## Mus musculus Fcer1a (High affinity immunoglobulin epsilon receptor subunit alpha) [P20489]

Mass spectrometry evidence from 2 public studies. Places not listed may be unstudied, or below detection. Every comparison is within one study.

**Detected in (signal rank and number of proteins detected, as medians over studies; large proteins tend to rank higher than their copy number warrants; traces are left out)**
mast cells [no. 360 of 6600 (1 study)]
blood basophils [no. 1300 of 3700 (1 study)]

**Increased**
cultured primary mouse mast cells | IL-4 vs untreated | 2.3x (n=4)
cultured primary mouse mast cells | IgE and IL-4 vs untreated | 2.8x (n=4)
cultured primary mouse mast cells | IL-4 and IL-33 vs untreated | 3.3x (n=4)
cultured primary mouse mast cells | IgE, IL-4 and IL-33 vs untreated | 3.6x (n=4)